Escherichia coli gatZ D-tagatose-1,6-bisphosphate aldolase subunit GatZ [P0C8J8]

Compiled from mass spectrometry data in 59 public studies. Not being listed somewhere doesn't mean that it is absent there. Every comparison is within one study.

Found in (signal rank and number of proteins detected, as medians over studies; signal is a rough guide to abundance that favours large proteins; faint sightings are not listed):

  cultured cells (Escherichia coli with Piromyces finnis)	#10 of 1600 (1 study)
  biofilm	#22 of 1800 (1 study)
  cultured cells	#72 of 1700 (49 studies, middle half 36 to 240)
  cultured cells (Escherichia coli with Escherichia phage hildybeyeler)	#100 of 2400 (1 study)
  cultured cells (Escherichia coli with Eggerthella lenta)	#91 of 1300 (1 study)
  cultured cells (Escherichia coli with Escherichia virus T7)	#260 of 2700 (1 study)
  bdelloplasts (Escherichia coli with Bdellovibrio bacteriovorus)	#230 of 670 (1 study)

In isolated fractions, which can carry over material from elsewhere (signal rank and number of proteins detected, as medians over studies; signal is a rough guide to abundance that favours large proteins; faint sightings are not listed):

  cultured cells, Tris-soluble fraction	#23 of 830 (1 study)
  cultured cells, inclusion bodies	#35 of 1100 (1 study)
  cultured cells, membrane vesicles, gradient fraction 8	#51 of 2000 (1 study)
  cultured cells, protein aggregates	#68 of 2400 (1 study)
  cultured cells, membrane vesicles	#63 of 1500 (1 study)
  cultured cells, outer membrane	#35 of 400 (1 study)
  cultured cells, membrane vesicles, gradient fraction 7	#84 of 2000 (1 study)
  cultured cells, membrane vesicles, gradient fraction 10	#73 of 1100 (1 study)
  cultured cells, Tris/SDS-soluble fraction	#64 of 650 (1 study)
  cultured cells, insoluble fraction	#120 of 1900 (3 studies, 96 to 440)
  cultured cells, membrane vesicles, gradient fraction 11	#120 of 1900 (1 study)
  cultured cells, membranes	#120 of 2000 (1 study)
  cultured cells, membrane vesicles, gradient fraction 6	#140 of 2000 (1 study)
  cultured cells, soluble fraction	#150 of 2100 (1 study)
  cultured cells, Tris/Triton X-100-soluble fraction	#120 of 820 (1 study)
  cultured cells, membrane vesicles, gradient fraction 5	#190 of 2000 (1 study)
  cultured cells, membrane vesicles, gradient fraction 4	#230 of 2000 (1 study)
  cultured cells, membrane vesicles, gradient fraction 3	#230 of 1600 (1 study)
  cultured cells, soluble high molecular weight fraction	#340 of 1800 (1 study)

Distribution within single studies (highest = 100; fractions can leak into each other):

  fractions of cultured cells: membrane vesicles, gradient fraction 8 100, membrane vesicles 91, membrane vesicles, gradient fraction 7 74, membrane vesicles, gradient fraction 10 71, down to membrane vesicles, gradient fraction 3 40

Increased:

  ssrA deletion vs wild type, both with pMW118 vector — Escherichia coli BW25113 cultures carrying the pMW118 vector — 1.6x (n=3)
  aerobic vs anaerobic growth, wild type — uropathogenic Escherichia coli CFT073 cells grown in MOPS glucose minimal medium — 7.4x (n=3)
  early stationary phase vs exponential phase — Escherichia coli K-12 DH5α cells grown in M9LB medium — 4.3x (n=3)
  exponential phase vs lag phase — OOPS interphase (protein-RNA adducts) from UV-cross-linked Escherichia coli K-12 DH5α cells grown in M9LB medium — 2.5x (n=3)
  lon E240K suppressor vs rnpA49 parent, both at 40 C — Escherichia coli K-12 MG1655 cultures — 2.1x (n=2)
  tusA deletion vs wild type — Escherichia coli BW25113 cells grown anaerobically in LB with nitrate — 2.1x (n=3)

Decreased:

  editing-deficient IleRS vs wild-type IleRS, both with clpB deletion and valine added — Escherichia coli K-12 cells — 6.1x (n=4)
  editing-deficient IleRS vs wild-type IleRS, both with clpB deletion and norvaline added — Escherichia coli K-12 cells — 6.8x (n=4)
  valine added vs no addition, editing-deficient IleRS with clpB deletion — Escherichia coli K-12 cells — 10x (n=4)
  norvaline added vs no addition, editing-deficient IleRS with clpB deletion — Escherichia coli K-12 cells — 4.7x (n=4); this study has 2 more such comparisons
  fur ryhB double deletion vs wild type, aerobic growth — uropathogenic Escherichia coli CFT073 cells grown in MOPS glucose minimal medium — 36x (n=3)
  fur deletion vs wild type, aerobic growth — Escherichia coli K-12 MG1655 cells grown in MOPS glucose minimal medium — 1.9x (n=3)
  aerobic vs anaerobic growth, wild type — Escherichia coli K-12 MG1655 cells grown in MOPS glucose minimal medium — 2.1x (n=3)
  90 min outgrowth vs stationary phase (0 min) — Escherichia coli K-12 cells growing in LB — 9.9x (n=2)
  nitroxoline-resistant mutant M1 vs wild type — Escherichia coli ATCC 25922 grown to early stationary phase in Mueller-Hinton broth — 11x (n=4)
  nitroxoline-resistant mutant M7 vs wild type — Escherichia coli ATCC 25922 grown to early stationary phase in Mueller-Hinton broth — 4.8x (n=4)
  nitroxoline-resistant mutant M10 vs wild type — Escherichia coli ATCC 25922 grown to early stationary phase in Mueller-Hinton broth — 9.2x (n=4)
  lon E240K suppressor vs rnpA49 parent, both at 30 C — Escherichia coli K-12 MG1655 cultures — 1.3x (n=2)
  cystobactamid-resistant mutant vs wild type — Escherichia coli clinical isolate 2 cultured to early stationary phase — 13x (n=4)
  evolved K4Me1 vs K4e parental strain, during mevalonate production — engineered formatotrophic Escherichia coli K4 strains carrying the mevalonate pathway plasmid — 1.6x (n=4)
  glucose plus casamino acids vs glucose only, wild type — Escherichia coli BW25113 cells grown in M9 minimal medium — 2.1x (n=3)
  glucose plus casamino acids vs glucose only, argR deletion — Escherichia coli BW25113 cells grown in M9 minimal medium — 2.7x (n=3)
  tolC ybjP double deletion vs wild type, exponential phase — Escherichia coli BW25113 cells grown in Mueller Hinton broth, exponential phase — 1.7x (n=3)
  Resc4 expression vs natural metC expression — soluble fraction of E. coli delta metC cells grown in minimal medium to stationary phase — 3.2x (n=3)